**Free fatty acids and bile acids in fasting serum of healthy human adults**

Fasting serum from healthy adult volunteers was analysed by targeted reversed-phase liquid chromatography–tandem mass spectrometry for free (non-esterified) fatty acids and bile acids. Bile acids are made from cholesterol in the liver, conjugated to glycine or taurine, and converted by gut bacteria into secondary forms such as deoxycholic and lithocholic acid and their isomers. These volunteers served as controls in a study of gallstone patients.

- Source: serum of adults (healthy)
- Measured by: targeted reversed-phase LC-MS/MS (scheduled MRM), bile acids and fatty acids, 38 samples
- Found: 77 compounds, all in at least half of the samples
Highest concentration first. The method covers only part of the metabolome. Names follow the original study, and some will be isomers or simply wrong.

- Oleic acid
- FA 16:0
- FA 18:1
- Linoleic acid
- FA 18:0
- FA 18:2
- FA 15:0
- Arachidonic acid
- Gamma-linolenic acid
- Alpha-linolenic acid
- Docosahexaenoic acid
- Glycochenodeoxycholic acid
- FA 17:0
- FA 14:0
- FA 22:3
- FA 20:2
- FA 20:0
- Adrenic acid
- Glycodeoxycholic acid
- Glycocholic acid
- FA 19:1
- FA 12:0
- Eicosapentaenoic acid
- Taurochenodeoxycholic acid
- FA 20:1
- FA 10:0
- FA 19:0
- Glycoursodeoxycholic acid
- Chenodeoxycholic acid
- Isodeoxycholic acid
- FA 18:0;O
- FA 14:1
- Glycohyodeoxycholic acid
- Nervonic acid
- FA 23:0
- FA 24:0
- FA 18:0;DC
- Glycochenodeoxycholic acid 3-sulfate
- beta-Ursodeoxycholic acid
- Glycodeoxycholic acid 3-sulfate
- Erucic acid
- Murideoxycholic acid
- Taurocholic acid
- FA 22:0
- FA 22:5
- FA 12:1
- Cholic acid
- Taurolithocholic acid 3-sulfate
- Taurodeoxycholic acid
- Mead acid
- FA 10:0;O
- 3-Epideoxycholic acid
- Phytanic acid
- Norursodeoxycholic acid
- Isochenodeoxycholic acid
- FA 12:0;O2
- Hyocholic acid
- FA 16:0;DC
- Taurodeoxycholic acid 3-sulfate
- omega-Muricholic acid
- Tauroursodeoxycholic acid
- Norcholic acid
- Lithocholic acid
- Docosapentaenoic acid
- Ursocholic acid
- 3-Oxochenodeoxycholic acid
- beta-Cholic acid
- 12-Oxolithocholic acid
- 3-Oxolithocholic acid
- Isolithocholic acid
- Lithocholic acid 3-sulfate
- Allolithocholic acid
- Tauro-alpha-muricholic acid
- Tauro-beta-muricholic acid
- Taurolithocholic acid
- Deoxycholic acid 3-sulfate
- Glycocholic acid 3-sulfate

Oleic, palmitic, linoleic and stearic acids dominate the free fatty acids, as expected for serum. Among the bile acids, glycine conjugates, led by glycochenodeoxycholic acid, exceed the taurine conjugates, which is typical of humans. The healthy group has 38 samples, but the study reports 33 healthy controls, so some samples may be repeats from the same people.